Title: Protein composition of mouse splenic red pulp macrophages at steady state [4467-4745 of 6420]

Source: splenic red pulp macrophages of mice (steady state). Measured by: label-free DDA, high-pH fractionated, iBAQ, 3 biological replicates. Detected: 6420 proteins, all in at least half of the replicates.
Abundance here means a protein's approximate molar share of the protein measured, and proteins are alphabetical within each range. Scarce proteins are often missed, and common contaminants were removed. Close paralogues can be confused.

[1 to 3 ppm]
- Abca1
- Abcc1
- Abhd4
- Abhd6
- Adat2
- Afdn
- Ago1
- Aida
- Alg13
- Anapc2
- Ap5z1
- Apoh
- App
- Arfrp1
- Arhgap12
- Arid1b
- Arid4a
- Asb2
- Ash2l
- Atp13a3
- Atxn3
- B3galt6
- B4galt5
- B4gat1
- Brat1
- Brms1
- Calcrl
- Casp2
- Ccdc25
- Ccdc88a
- Ccl24
- Ccny
- Cd244
- Cd4
- Cdc42ep4
- Cdk1
- Cdkal1
- Cdyl
- Cebpz
- Cep135
- Cep57
- Cetn3
- Chchd7
- Chd2
- Chst14
- Ciao1
- Clec4a3
- Coa5
- Comp
- Crbn
- Cstf2t
- Ctsw
- Cwc22
- Cwc27
- Cyth1
- Cyth3
- Dcakd
- Ddx54
- Dennd2d
- Dhrs3
- Dhx16
- Dhx29
- Dido1
- Dip2b
- Dip2c
- Dnajc16
- Dnajc25
- Dnph1
- E2f4
- Efl1
- Ehbp1l1
- Ehmt2
- Eif1ad
- Eif2b2
- Epha2
- Epn2
- Etnk1
- Fam76b
- Fam98c
- Fap
- Fbh1
- Fbxo4
- Fez2
- Flad1
- Fli1
- Fndc3b
- Gca
- Gcc1
- Gcc2
- Gdap2
- Get4
- Gkap1
- Gle1
- Gmeb2
- Gna15
- Gnaz
- Gnl1
- Gnl2
- Golga1
- Golga4
- Gpatch8
- Gtf2e1
- Gtf2h2
- Gtpbp3
- Gxylt1
- H1-6
- Hat1
- Haus8
- Hmbox1
- Hmgn5
- Hspa2
- Htt
- Ifit1
- Ighv7-1
- Igsf8
- Il10rb
- Ints10
- Itpr2
- Itprip
- Kat8
- Kctd21
- Keap1
- Kri1
- Lrrc8a
- Lsg1
- Luzp1
- Maea
- Map2k7
- Map4k1
- Mbd1
- Mcm3ap
- Med16
- Med30
- Men1
- Metap1
- Mettl3
- Mfsd3
- Micu1
- Mink1
- Mmp8
- Mmrn1
- Mon2
- Mrpl30
- Mrpl45
- Myo10
- Nbas
- Ncbp3
- Ndst1
- Nelfa
- Neu3
- Ngdn
- Nkiras2
- Nlrc4
- Nmnat3
- Noc4l
- Nr2c2ap
- Nudt19
- Numb
- Oga
- Oxr1
- P2ry14
- Pag1
- Parp12
- Parp2
- Pde5a
- Pgghg
- Pgs1
- Pik3cb
- Plcl2
- Plekha1
- Pls1
- Pnpla7
- Pop1
- Pparg
- Ppic
- Ppm1f
- Ppp1r8
- Psme4
- Pten
- Ptges
- Pus7
- Pwp2
- UPF0235 protein C15orf40 homolog (Q9CRC3)
- Rbm6
- Rbm7
- Rc3h2
- Retn
- Rfx1
- Rnf14
- Rngtt
- Rrp1
- Rsf1
- Rsrc2
- S100a1
- Sbf1
- Sbf2
- Sbno1
- Sec16a
- Senp3
- Sephs2
- Serhl
- Serpina3f
- Slc17a5
- Slc25a35
- Slc27a1
- Slc2a8
- Slc30a6
- Slc4a1ap
- Slc7a6os
- Sms
- Snx7
- Spast
- Specc1l
- Srbd1
- Srd5a3
- Ssh2
- St6gal1
- Steep1
- Stk26
- Stn1
- Suox
- Synrg
- Tacc1
- Taf8
- Tbc1d1
- Tbc1d10a
- Tbc1d8b
- Terf2
- Tgfbr2
- Tgs1
- Timm21
- Timp2
- Tm7sf2
- Tmed8
- Tmem143
- Tmem260
- Tnfaip2
- Tnip1
- Tom1l2
- Top3b
- Tor2a
- Tp53bp1
- Traf5
- Trappc10
- Trim26
- Trim46
- Trnau1ap
- Trpm2
- Tsen15
- Ttc39b
- Ttc5
- Tubgcp3
- Ube4b
- Ubn2
- Uckl1
- Ugdh
- Unc45a
- Utp20
- Utp4
- Utrn
- Vma12
- Vps13a
- Vps13c
- Vps37c
- Vps50
- Wdr44
- Wdr70
- Xiap
- Xpo4
- Xpr1
- Xrcc1
- Xrcc5
- Ylpm1
- Ythdc2
- Zc3hc1
- Zcchc8
- Znf800
- Znfx1
- Zzef1